== M0VFE4 – Reticulon-like protein in Hordeum vulgare ==

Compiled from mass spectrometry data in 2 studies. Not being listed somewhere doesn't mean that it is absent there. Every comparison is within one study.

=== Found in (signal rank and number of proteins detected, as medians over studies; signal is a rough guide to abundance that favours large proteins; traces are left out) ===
root; #980 of 1900 (1 study)
shoot; #970 of 1800 (1 study)
root tip; #2700 of 3900 (1 study)